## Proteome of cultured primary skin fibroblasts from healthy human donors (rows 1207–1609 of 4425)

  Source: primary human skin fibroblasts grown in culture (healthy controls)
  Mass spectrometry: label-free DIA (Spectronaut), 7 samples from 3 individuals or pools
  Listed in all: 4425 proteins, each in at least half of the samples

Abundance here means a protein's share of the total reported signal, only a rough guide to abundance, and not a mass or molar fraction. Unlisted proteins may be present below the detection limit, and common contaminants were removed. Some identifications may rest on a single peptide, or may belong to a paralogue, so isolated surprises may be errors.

rank	gene_name	protein_name	share (ppm)	detected_in
1207	PSAP	Prosaposin	100	7/7
1208	DAZAP1	DAZ-associated protein 1	100	7/7
1209	DDX42	ATP-dependent RNA helicase DDX42	100	7/7
1210	GAR1	H/ACA ribonucleoprotein complex subunit 1	100	7/7
1211	GLO1	Lactoylglutathione lyase	100	7/7
1212	GPX7	Glutathione peroxidase 7	100	7/7
1213	PMM2	Phosphomannomutase 2	100	7/7
1214	BCLAF1	Bcl-2-associated transcription factor 1	100	7/7
1215	NSFL1C	NSFL1 cofactor p47	100	7/7
1216	COL5A2	Collagen alpha-2(V) chain	100	7/7
1217	HMGB3	High mobility group protein B3	100	7/7
1218	RAB21	Ras-related protein Rab-21	100	7/7
1219	COL8A1	Collagen alpha-1(VIII) chain	100	7/7
1220	TOR1AIP1	Torsin-1A-interacting protein 1	100	7/7
1221	DPP4	Dipeptidyl peptidase 4	100	7/7
1222	KANK2	KN motif and ankyrin repeat domain-containing protein 2	100	7/7
1223	RAB6A	Ras-related protein Rab-6A	100	7/7
1224	ARPC5L	Actin-related protein 2/3 complex subunit 5-like protein	100	7/7
1225	POFUT1	GDP-fucose protein O-fucosyltransferase 1	100	7/7
1226	NDUFB8	NADH dehydrogenase [ubiquinone] 1 beta subcomplex subunit 8, mitochondrial	100	7/7
1227	GMPPB	Mannose-1-phosphate guanylyltransferase catalytic subunit beta	100	7/7
1228	SGCE	Epsilon-sarcoglycan	100	7/7
1229	EIF4A2	Eukaryotic initiation factor 4A-II	100	7/7
1230	CPT1A	Carnitine O-palmitoyltransferase 1, liver isoform	100	7/7
1231	EMC7	Endoplasmic reticulum membrane protein complex subunit 7	100	7/7
1232	EMC6	ER membrane protein complex subunit 6	100	7/7
1233	RO60	RNA-binding protein RO60	100	7/7
1234	AIFM1	Apoptosis-inducing factor 1, mitochondrial	100	7/7
1235	DBI	Acyl-CoA-binding protein	100	7/7
1236	PFDN1	Prefoldin subunit 1	100	7/7
1237	FKBP4	Peptidyl-prolyl cis-trans isomerase FKBP4	100	7/7
1238	KTN1	Kinectin	100	7/7
1239	COX5B	Cytochrome c oxidase subunit 5B, mitochondrial	100	7/7
1240	TOMM70	Mitochondrial import receptor subunit TOM70	100	7/7
1241	NDUFS2	NADH dehydrogenase [ubiquinone] iron-sulfur protein 2, mitochondrial	100	7/7
1242	HIBADH	3-hydroxyisobutyrate dehydrogenase, mitochondrial	100	7/7
1243	MANF	Mesencephalic astrocyte-derived neurotrophic factor	99	7/7
1244	EIF3K	Eukaryotic translation initiation factor 3 subunit K	99	7/7
1245	CTPS1	CTP synthase 1	99	7/7
1246	NANS	N-acetylneuraminate-9-phosphate synthase	99	7/7
1247	ATP6V1E1	V-type proton ATPase subunit E 1	99	7/7
1248	AP3D1	AP-3 complex subunit delta-1	99	7/7
1249	DDT	D-dopachrome decarboxylase	99	7/7
1250	TIAL1	Nucleolysin TIAR	99	7/7
1251	PGAM5	Serine/threonine-protein phosphatase PGAM5, mitochondrial	99	7/7
1252	LAMTOR3	Ragulator complex protein LAMTOR3	99	7/7
1253	ITGA2	Integrin alpha-2	99	7/7
1254	CNN1	Calponin-1	98	7/7
1255	NUP93	Nuclear pore complex protein Nup93	98	7/7
1256	IFI16	Gamma-interferon-inducible protein 16	98	7/7
1257	NUTF2	Nuclear transport factor 2	98	7/7
1258	AKAP12	A-kinase anchor protein 12	98	7/7
1259	COL5A1	Collagen alpha-1(V) chain	98	7/7
1260	ADSS2	Adenylosuccinate synthetase isozyme 2	98	7/7
1261	SDHC	Succinate dehydrogenase cytochrome b560 subunit, mitochondrial	98	7/7
1262	COPS6	COP9 signalosome complex subunit 6	98	7/7
1263	MAP2K1	Dual specificity mitogen-activated protein kinase kinase 1	97	7/7
1264	PCMT1	Protein-L-isoaspartate(D-aspartate) O-methyltransferase	97	7/7
1265	ATP6V1B2	V-type proton ATPase subunit B, brain isoform	97	7/7
1266	RAB10	Ras-related protein Rab-10	97	7/7
1267	NUCB2	Nucleobindin-2	97	7/7
1268	HNRNPUL1	Heterogeneous nuclear ribonucleoprotein U-like protein 1	97	7/7
1269	CCN2	CCN family member 2	97	7/7
1270	PRCP	Lysosomal Pro-X carboxypeptidase	97	7/7
1271	NUDT5	ADP-sugar pyrophosphatase	96	7/7
1272	DNAJC3	DnaJ homolog subfamily C member 3	96	7/7
1273	ARL6IP6	ADP-ribosylation factor-like protein 6-interacting protein 6	96	6/7
1274	TPM2	Tropomyosin beta chain	96	7/7
1275	MAP4K4	Mitogen-activated protein kinase kinase kinase kinase 4	96	7/7
1276	MAGEB2	Melanoma-associated antigen B2	96	7/7
1277	PRPF6	Pre-mRNA-processing factor 6	96	7/7
1278	RPA1	Replication protein A 70 kDa DNA-binding subunit	96	7/7
1279	CPSF6	Cleavage and polyadenylation specificity factor subunit 6	95	7/7
1280	MYG1	MYG1 exonuclease	95	7/7
1281	ANO10	Anoctamin-10	95	7/7
1282	MME	Neprilysin	95	7/7
1283	PDCD6	Programmed cell death protein 6	95	7/7
1284	OSTF1	Osteoclast-stimulating factor 1	95	7/7
1285	PAFAH1B3	Platelet-activating factor acetylhydrolase IB subunit alpha1	95	7/7
1286	FAM136A	Protein FAM136A	95	7/7
1287	LRRC47	Leucine-rich repeat-containing protein 47	95	7/7
1288	CHMP6	Charged multivesicular body protein 6	95	7/7
1289	TCEA1	Transcription elongation factor A protein 1	94	7/7
1290	GNL3	Guanine nucleotide-binding protein-like 3	94	7/7
1291	NDUFB11	NADH dehydrogenase [ubiquinone] 1 beta subcomplex subunit 11, mitochondrial	94	7/7
1292	ACADM	Medium-chain specific acyl-CoA dehydrogenase, mitochondrial	94	7/7
1293	RBM14	RNA-binding protein 14	94	7/7
1294	RPS17	Small ribosomal subunit protein eS17	94	7/7
1295	HMOX1	Heme oxygenase 1	94	7/7
1296	CYB5A	Cytochrome b5	94	7/7
1297	ADD3	Gamma-adducin	93	7/7
1298	PCYT1A	Choline-phosphate cytidylyltransferase A	93	7/7
1299	FAM114A1	Protein NOXP20	93	7/7
1300	RCC1	Regulator of chromosome condensation	93	7/7
1301	MCM7	DNA replication licensing factor MCM7	92	7/7
1302	SPTLC1	Serine palmitoyltransferase 1	92	7/7
1303	YKT6	Synaptobrevin homolog YKT6	92	7/7
1304	WDR77	Methylosome protein WDR77	92	7/7
1305	H6PD	GDH/6PGL endoplasmic bifunctional protein	92	7/7
1306	SIGMAR1	Sigma non-opioid intracellular receptor 1	92	7/7
1307	TGFB1I1	Transforming growth factor beta-1-induced transcript 1 protein	92	7/7
1308	TPT1	Translationally-controlled tumor protein	92	7/7
1309	CHMP3	Charged multivesicular body protein 3	92	7/7
1310	MYBBP1A	Myb-binding protein 1A	92	7/7
1311	FAM3C	Protein FAM3C	92	7/7
1312	NAA15	N-alpha-acetyltransferase 15, NatA auxiliary subunit	92	7/7
1313	GNPDA1	Glucosamine-6-phosphate deaminase 1	92	6/7
1314	NRAS	GTPase NRas	91	7/7
1315	UQCRQ	Cytochrome b-c1 complex subunit 8	91	7/7
1316	CHMP1A	Charged multivesicular body protein 1a	91	7/7
1317	TMEM214	Transmembrane protein 214	91	7/7
1318	DNASE2	Deoxyribonuclease-2-alpha	91	6/7
1319	HSD17B12	Very-long-chain 3-oxoacyl-CoA reductase	91	7/7
1320	SLC44A2	Choline transporter-like protein 2	91	7/7
1321	SLC44A1	Choline transporter-like protein 1	91	7/7
1322	RDH10	Retinol dehydrogenase 10	90	5/7
1323	ARL8B	ADP-ribosylation factor-like protein 8B	90	7/7
1324	MOXD1	DBH-like monooxygenase protein 1	90	7/7
1325	UQCR10	Cytochrome b-c1 complex subunit 9	90	7/7
1326	RCC2	Protein RCC2	90	7/7
1327	IER3IP1	Immediate early response 3-interacting protein 1	90	7/7
1328	SRP54	Signal recognition particle subunit SRP54	90	7/7
1329	EIF3D	Eukaryotic translation initiation factor 3 subunit D	90	7/7
1330	BANF1	Barrier-to-autointegration factor	90	7/7
1331	SRPRA	Signal recognition particle receptor subunit alpha	90	7/7
1332	TSN	Translin	90	7/7
1333	AKR7A2	Aflatoxin B1 aldehyde reductase member 2	89	7/7
1334	GRPEL1	GrpE protein homolog 1, mitochondrial	89	7/7
1335	MAGED2	Melanoma-associated antigen D2	89	7/7
1336	SMPD1	Sphingomyelin phosphodiesterase	89	7/7
1337	COL16A1	Collagen alpha-1(XVI) chain	89	7/7
1338	FAH	Fumarylacetoacetase	89	7/7
1339	ATP2B1	Plasma membrane calcium-transporting ATPase 1	89	7/7
1340	CPOX	Oxygen-dependent coproporphyrinogen-III oxidase, mitochondrial	89	7/7
1341	NIPSNAP3A	Protein NipSnap homolog 3A	89	7/7
1342	EIF3F	Eukaryotic translation initiation factor 3 subunit F	88	7/7
1343	CCDC6	Coiled-coil domain-containing protein 6	88	7/7
1344	PARP1	Poly [ADP-ribose] polymerase 1	88	7/7
1345	SUCLG2	Succinate--CoA ligase [GDP-forming] subunit beta, mitochondrial	88	7/7
1346	SLC7A5	Large neutral amino acids transporter small subunit 1	88	7/7
1347	ITGA6	Integrin alpha-6	88	7/7
1348	PPP2R5D	Serine/threonine-protein phosphatase 2A 56 kDa regulatory subunit delta isoform	88	7/7
1349	SCRN1	Secernin-1	88	7/7
1350	BLMH	Bleomycin hydrolase	88	7/7
1351	NAGA	Alpha-N-acetylgalactosaminidase	88	7/7
1352	DPP3	Dipeptidyl peptidase 3	88	7/7
1353	RPL22L1	Ribosomal protein eL22-like	88	7/7
1354	NUP98	Nuclear pore complex protein Nup98-Nup96	88	7/7
1355	BAG3	BAG family molecular chaperone regulator 3	88	7/7
1356	ADISSP	Adipose-secreted signaling protein	88	7/7
1357	BLVRA	Biliverdin reductase A	87	7/7
1358	NDUFB3	NADH dehydrogenase [ubiquinone] 1 beta subcomplex subunit 3	87	7/7
1359	GLRX	Glutaredoxin-1	87	7/7
1360	RBBP7	Histone-binding protein RBBP7	87	7/7
1361	DTD1	D-aminoacyl-tRNA deacylase 1	87	7/7
1362	RNPS1	RNA-binding protein with serine-rich domain 1	87	7/7
1363	H1-10	Histone H1.10	87	7/7
1364	AP3M1	AP-3 complex subunit mu-1	87	7/7
1365	PPP1R18	Phostensin	87	7/7
1366	ALDH3A2	Aldehyde dehydrogenase family 3 member A2	87	7/7
1367	NDUFS3	NADH dehydrogenase [ubiquinone] iron-sulfur protein 3, mitochondrial	87	7/7
1368	SEC23IP	SEC23-interacting protein	87	7/7
1369	GLT8D1	Glycosyltransferase 8 domain-containing protein 1	87	7/7
1370	ANXA13	Annexin A13	87	7/7
1371	SPAG9	C-Jun-amino-terminal kinase-interacting protein 4	87	7/7
1372	ACOT1	Acyl-coenzyme A thioesterase 1	86	7/7
1373	MCRIP1	Mapk-regulated corepressor-interacting protein 1	86	7/7
1374	CIT	Citron Rho-interacting kinase	86	7/7
1375	HNRNPH2	Heterogeneous nuclear ribonucleoprotein H2	86	7/7
1376	CLIP1	CAP-Gly domain-containing linker protein 1	86	7/7
1377	DCN	Decorin	86	7/7
1378	LETM1	Mitochondrial proton/calcium exchanger protein	86	7/7
1379	ACSL3	Fatty acid CoA ligase Acsl3	86	7/7
1380	ME1	NADP-dependent malic enzyme	86	7/7
1381	NSDHL	Sterol-4-alpha-carboxylate 3-dehydrogenase, decarboxylating	86	7/7
1382	ABCF2	ATP-binding cassette sub-family F member 2	86	7/7
1383	DNAH8	Dynein axonemal heavy chain 8	86	7/7
1384	RBM12	RNA-binding protein 12	86	7/7
1385	PAK2	Serine/threonine-protein kinase PAK 2	86	7/7
1386	VKORC1L1	Vitamin K epoxide reductase complex subunit 1-like protein 1	86	7/7
1387	PHF5A	PHD finger-like domain-containing protein 5A	86	7/7
1388	FDXR	NADPH:adrenodoxin oxidoreductase, mitochondrial	85	7/7
1389	SF3A2	Splicing factor 3A subunit 2	85	7/7
1390	EPB41L3	Band 4.1-like protein 3	85	7/7
1391	GCLM	Glutamate--cysteine ligase regulatory subunit	85	7/7
1392	ERI3	ERI1 exoribonuclease 3	85	7/7
1393	ASAH1	Acid ceramidase	85	7/7
1394	RBM39	RNA-binding protein 39	85	7/7
1395	SNRNP40	U5 small nuclear ribonucleoprotein 40 kDa protein	85	7/7
1396	UBL5	Ubiquitin-like protein 5	85	7/7
1397	SLC31A1	High affinity copper uptake protein 1	85	7/7
1398	GOLT1B	Vesicle transport protein GOT1B	85	7/7
1399	ABHD14B	Putative protein-lysine deacylase ABHD14B	85	7/7
1400	SFXN3	Sideroflexin-3	85	7/7
1401	DNAJB1	DnaJ homolog subfamily B member 1	84	7/7
1402	FTH1	Ferritin heavy chain	84	7/7
1403	TM9SF3	Transmembrane 9 superfamily member 3	84	7/7
1404	MAP2K2	Dual specificity mitogen-activated protein kinase kinase 2	84	7/7
1405	CTBP1	C-terminal-binding protein 1	84	7/7
1406	UBTF	Nucleolar transcription factor 1	84	7/7
1407	MXRA5	Matrix-remodeling-associated protein 5	84	7/7
1408	LZIC	Protein LZIC	84	7/7
1409	TPR	Nucleoprotein TPR	84	7/7
1410	NDUFC2	NADH dehydrogenase [ubiquinone] 1 subunit C2	84	7/7
1411	RPS29	Small ribosomal subunit protein uS14	84	7/7
1412	PDHB	Pyruvate dehydrogenase E1 component subunit beta, mitochondrial	84	7/7
1413	NDUFS8	NADH dehydrogenase [ubiquinone] iron-sulfur protein 8, mitochondrial	83	7/7
1414	ROCK2	Rho-associated protein kinase 2	83	7/7
1415	TUBB6	Tubulin beta-6 chain	83	7/7
1416	COPS7A	COP9 signalosome complex subunit 7a	83	7/7
1417	NRP1	Neuropilin-1	83	7/7
1418	EMC3	ER membrane protein complex subunit 3	83	7/7
1419	NDUFA10	NADH dehydrogenase [ubiquinone] 1 alpha subcomplex subunit 10, mitochondrial	83	7/7
1420	CSNK2A2	Casein kinase II subunit alpha'	83	7/7
1421	G3BP1	Ras GTPase-activating protein-binding protein 1	82	7/7
1422	SLC25A4	ADP/ATP translocase 1	82	7/7
1423	GOPC	Golgi-associated PDZ and coiled-coil motif-containing protein	82	7/7
1424	PTPA	Serine/threonine-protein phosphatase 2A activator	82	7/7
1425	UBXN4	UBX domain-containing protein 4	82	7/7
1426	B2M	Beta-2-microglobulin	82	7/7
1427	HERC4	Probable E3 ubiquitin-protein ligase HERC4	82	7/7
1428	FIS1	Mitochondrial fission 1 protein	82	7/7
1429	PI4KA	Phosphatidylinositol 4-kinase alpha	82	7/7
1430	PON2	Serum paraoxonase/arylesterase 2	82	7/7
1431	NIFK	MKI67 FHA domain-interacting nucleolar phosphoprotein	82	7/7
1432	HEBP1	Heme-binding protein 1	82	7/7
1433	DNAJC10	DnaJ homolog subfamily C member 10	81	7/7
1434	PPA2	Inorganic pyrophosphatase 2, mitochondrial	81	7/7
1435	POGLUT3	Protein O-glucosyltransferase 3	81	7/7
1436	PDGFRA	Platelet-derived growth factor receptor alpha	81	7/7
1437	LSM12	Protein LSM12	81	7/7
1438	XPO1	Exportin-1	81	7/7
1439	TXLNA	Alpha-taxilin	81	7/7
1440	MEAK7	MTOR-associated protein MEAK7	81	7/7
1441	GALK1	Galactokinase	81	7/7
1442	PPP2R2A	Serine/threonine-protein phosphatase 2A 55 kDa regulatory subunit B alpha isoform	81	7/7
1443	FARSA	Phenylalanine--tRNA ligase alpha subunit	80	7/7
1444	CLNS1A	Methylosome subunit pICln	80	7/7
1445	SCAMP2	Secretory carrier-associated membrane protein 2	80	7/7
1446	AGPS	Alkyldihydroxyacetonephosphate synthase, peroxisomal	80	7/7
1447	LIPA	Lysosomal acid lipase/cholesteryl ester hydrolase	80	7/7
1448	NDUFS5	NADH dehydrogenase [ubiquinone] iron-sulfur protein 5	80	7/7
1449	EIF3G	Eukaryotic translation initiation factor 3 subunit G	80	7/7
1450	SF3B6	Splicing factor 3B subunit 6	80	7/7
1451	PLAA	Phospholipase A-2-activating protein	80	7/7
1452	CNP	2',3'-cyclic-nucleotide 3'-phosphodiesterase	80	7/7
1453	CUTA	Protein CutA	80	7/7
1454	DRG2	Developmentally-regulated GTP-binding protein 2	80	7/7
1455	LAMTOR2	Ragulator complex protein LAMTOR2	80	7/7
1456	RAB3GAP2	Rab3 GTPase-activating protein non-catalytic subunit	80	7/7
1457	SKP1	S-phase kinase-associated protein 1	79	7/7
1458	TPP1	Tripeptidyl-peptidase 1	79	7/7
1459	ALG2	Alpha-1,3/1,6-mannosyltransferase ALG2	79	7/7
1460	DPP7	Dipeptidyl peptidase 2	79	7/7
1461	REEP5	Receptor expression-enhancing protein 5	79	7/7
1462	APEH	Acylamino-acid-releasing enzyme	79	7/7
1463	RMDN1	Regulator of microtubule dynamics protein 1	79	7/7
1464	DNM2	Dynamin-2	79	7/7
1465	DKC1	H/ACA ribonucleoprotein complex subunit DKC1	79	7/7
1466	PMPCB	Mitochondrial-processing peptidase subunit beta	79	7/7
1467	ABCF1	ATP-binding cassette sub-family F member 1	79	7/7
1468	SACM1L	Phosphatidylinositol-3-phosphatase SAC1	79	7/7
1469	NIPSNAP1	Protein NipSnap homolog 1	79	7/7
1470	EIF3J	Eukaryotic translation initiation factor 3 subunit J	79	7/7
1471	TCERG1	Transcription elongation regulator 1	79	7/7
1472	PFDN6	Prefoldin subunit 6	78	7/7
1473	RBM3	RNA-binding protein 3	78	7/7
1474	DERL2	Derlin-2	78	7/7
1475	MT-CYB	Cytochrome b	78	4/7
1476	PI16	Peptidase inhibitor 16	78	7/7
1477	HACD3	Very-long-chain (3R)-3-hydroxyacyl-CoA dehydratase 3	78	7/7
1478	NDUFS4	NADH dehydrogenase [ubiquinone] iron-sulfur protein 4, mitochondrial	78	7/7
1479	DTYMK	Thymidylate kinase	78	7/7
1480	STXBP1	Syntaxin-binding protein 1	78	7/7
1481	PRNP	Major prion protein	78	7/7
1482	BTF3	Transcription factor BTF3	78	7/7
1483	SOD1	Superoxide dismutase [Cu-Zn]	78	7/7
1484	ITGB5	Integrin beta-5	78	7/7
1485	CSPG4	Chondroitin sulfate proteoglycan 4	78	7/7
1486	U2SURP	U2 snRNP-associated SURP motif-containing protein	78	7/7
1487	HCFC1	Host cell factor 1	78	7/7
1488	SLC30A7	Zinc transporter 7	78	7/7
1489	ELOB	Elongin-B	78	7/7
1490	TUSC3	Dolichyl-diphosphooligosaccharide--protein glycosyltransferase subunit TUSC3	78	7/7
1491	STX12	Syntaxin-12	78	7/7
1492	MTHFD2	Bifunctional methylenetetrahydrofolate dehydrogenase/cyclohydrolase, mitochondrial	77	7/7
1493	METAP1	Methionine aminopeptidase 1	77	7/7
1494	NLN	Neurolysin, mitochondrial	77	7/7
1495	EI24	Etoposide-induced protein 2.4 homolog	77	7/7
1496	MPRIP	Myosin phosphatase Rho-interacting protein	77	7/7
1497	PTGES3	Prostaglandin E synthase 3	77	7/7
1498	UBA6	Ubiquitin-like modifier-activating enzyme 6	77	7/7
1499	SRSF10	Serine/arginine-rich splicing factor 10	77	7/7
1500	PLOD2	Procollagen-lysine,2-oxoglutarate 5-dioxygenase 2	77	7/7
1501	SGSH	N-sulphoglucosamine sulphohydrolase	77	7/7
1502	SAE1	SUMO-activating enzyme subunit 1	77	7/7
1503	KRT19	Keratin, type I cytoskeletal 19	77	7/7
1504	UBAP2L	Ubiquitin-associated protein 2-like	76	7/7
1505	RPL26	Large ribosomal subunit protein uL24	76	5/7
1506	POFUT2	GDP-fucose protein O-fucosyltransferase 2	76	7/7
1507	LYPLA1	Acyl-protein thioesterase 1	76	7/7
1508	SAR1B	Small COPII coat GTPase SAR1B	76	7/7
1509	UBE2Z	Ubiquitin-conjugating enzyme E2 Z	76	7/7
1510	PROCR	Endothelial protein C receptor	76	7/7
1511	GRIPAP1	GRIP1-associated protein 1	76	7/7
1512	MRPL12	Large ribosomal subunit protein bL12m	76	7/7
1513	QKI	KH domain-containing RNA-binding protein QKI	76	7/7
1514	PSMD7	26S proteasome non-ATPase regulatory subunit 7	76	7/7
1515	SMAD4	Mothers against decapentaplegic homolog 4	76	6/7
1516	SNX17	Sorting nexin-17	76	7/7
1517	JAM3	Junctional adhesion molecule C	76	7/7
1518	DCTN4	Dynactin subunit 4	75	7/7
1519	SLFN5	Schlafen family member 5	75	7/7
1520	TRAPPC3	Trafficking protein particle complex subunit 3	75	7/7
1521	BST1	ADP-ribosyl cyclase/cyclic ADP-ribose hydrolase 2	75	7/7
1522	NIPSNAP2	Protein NipSnap homolog 2	75	7/7
1523	ACP1	Low molecular weight phosphotyrosine protein phosphatase	75	7/7
1524	CAP2	Adenylyl cyclase-associated protein 2	75	7/7
1525	STRN3	Striatin-3	75	7/7
1526	CELF1	CUGBP Elav-like family member 1	75	7/7
1527	C1orf198	Uncharacterized protein C1orf198	75	7/7
1528	SNRPA1	U2 small nuclear ribonucleoprotein A'	75	7/7
1529	TUBAL3	Tubulin alpha chain-like 3	75	7/7
1530	ATP5MJ	ATP synthase F(0) complex subunit j, mitochondrial	75	7/7
1531	FHL3	Four and a half LIM domains protein 3	75	7/7
1532	NUMA1	Nuclear mitotic apparatus protein 1	75	7/7
1533	HDGFL2	Hepatoma-derived growth factor-related protein 2	75	7/7
1534	GNA13	Guanine nucleotide-binding protein subunit alpha-13	75	7/7
1535	NDRG3	Protein NDRG3	75	7/7
1536	DDX39B	Spliceosome RNA helicase DDX39B	74	7/7
1537	CSNK2B	Casein kinase II subunit beta	74	7/7
1538	VCAN	Versican core protein	74	7/7
1539	TMEM11	Transmembrane protein 11, mitochondrial	74	7/7
1540	NOP58	Nucleolar protein 58	74	7/7
1541	GOLIM4	Golgi integral membrane protein 4	74	7/7
1542	CHCHD3	MICOS complex subunit MIC19	74	7/7
1543	RHOC	Rho-related GTP-binding protein RhoC	74	6/7
1544	RCN2	Reticulocalbin-2	74	7/7
1545	ALDH16A1	Aldehyde dehydrogenase family 16 member A1	74	7/7
1546	ARSB	Arylsulfatase B	74	7/7
1547	CDC5L	Cell division cycle 5-like protein	74	7/7
1548	TMEM263	Transmembrane protein 263	74	7/7
1549	NDUFB9	NADH dehydrogenase [ubiquinone] 1 beta subcomplex subunit 9	74	7/7
1550	SUCLG1	Succinate--CoA ligase [ADP/GDP-forming] subunit alpha, mitochondrial	74	7/7
1551	RRAS	Ras-related protein R-Ras	74	7/7
1552	PRKAR2A	cAMP-dependent protein kinase type II-alpha regulatory subunit	74	7/7
1553	NAA50	N-alpha-acetyltransferase 50	74	7/7
1554	MCM5	DNA replication licensing factor MCM5	73	7/7
1555	MCM3	DNA replication licensing factor MCM3	73	7/7
1556	FTL	Ferritin light chain	73	7/7
1557	NRM	Nurim	73	7/7
1558	ARHGEF1	Rho guanine nucleotide exchange factor 1	73	7/7
1559	ACAD9	Complex I assembly factor ACAD9, mitochondrial	73	7/7
1560	SCO1	Protein SCO1 homolog, mitochondrial	73	7/7
1561	FBN1	Fibrillin-1	73	7/7
1562	SYNE1	Nesprin-1	73	7/7
1563	PLXNB2	Plexin-B2	73	7/7
1564	PLSCR3	Phospholipid scramblase 3	73	7/7
1565	AGK	Acylglycerol kinase, mitochondrial	72	7/7
1566	IAH1	Isoamyl acetate-hydrolyzing esterase 1 homolog	72	7/7
1567	ROCK1	Rho-associated protein kinase 1	72	7/7
1568	CEBPB	CCAAT/enhancer-binding protein beta	72	6/7
1569	TEX264	Testis-expressed protein 264	72	7/7
1570	COX17	Cytochrome c oxidase copper chaperone	72	7/7
1571	CUL4B	Cullin-4B	72	7/7
1572	MRPL41	Large ribosomal subunit protein mL41	72	7/7
1573	GMPPA	Mannose-1-phosphate guanylyltransferase regulatory subunit alpha	71	7/7
1574	PURA	Transcriptional activator protein Pur-alpha	71	7/7
1575	BCL2L1	Bcl-2-like protein 1	71	7/7
1576	SORBS3	Vinexin	71	7/7
1577	HEBP2	Heme-binding protein 2	71	7/7
1578	CCPG1	Cell cycle progression protein 1	71	5/7
1579	ARMCX3	Armadillo repeat-containing X-linked protein 3	71	7/7
1580	ARHGAP17	Rho GTPase-activating protein 17	71	7/7
1581	GBF1	Golgi-specific brefeldin A-resistance guanine nucleotide exchange factor 1	71	7/7
1582	SQOR	Sulfide:quinone oxidoreductase, mitochondrial	71	7/7
1583	EEF1E1	Eukaryotic translation elongation factor 1 epsilon-1	71	7/7
1584	TJP1	Tight junction protein 1	71	7/7
1585	DOCK7	Dedicator of cytokinesis protein 7	70	7/7
1586	GALNT2	Polypeptide N-acetylgalactosaminyltransferase 2	70	7/7
1587	SH3BP4	SH3 domain-binding protein 4	70	7/7
1588	TRIOBP	TRIO and F-actin-binding protein	70	7/7
1589	BDH2	Dehydrogenase/reductase SDR family member 6	70	7/7
1590	ABHD11	sn-1-specific diacylglycerol lipase ABHD11	70	7/7
1591	MTPN	Myotrophin	70	7/7
1592	RP2	Protein XRP2	70	7/7
1593	CBFB	Core-binding factor subunit beta	70	7/7
1594	SYVN1	E3 ubiquitin-protein ligase synoviolin	70	7/7
1595	ATP13A1	Endoplasmic reticulum transmembrane helix translocase	70	7/7
1596	RAD23A	UV excision repair protein RAD23 homolog A	70	7/7
1597	SERPINB8	Serpin B8	70	7/7
1598	SCAMP3	Secretory carrier-associated membrane protein 3	70	7/7
1599	AGPAT1	1-acyl-sn-glycerol-3-phosphate acyltransferase alpha	70	7/7
1600	APOE	Apolipoprotein E	70	7/7
1601	ABCD3	ATP-binding cassette sub-family D member 3	70	7/7
1602	CACYBP	Calcyclin-binding protein	70	7/7
1603	IMPA1	Inositol monophosphatase 1	69	7/7
1604	RPL30	Large ribosomal subunit protein eL30	69	7/7
1605	CD9	CD9 antigen	69	7/7
1606	PEX11B	Peroxisomal membrane protein 11B	69	7/7
1607	SMS	Spermine synthase	69	7/7
1608	IGF2BP2	Insulin-like growth factor 2 mRNA-binding protein 2	69	7/7
1609	GRB2	Growth factor receptor-bound protein 2	69	7/7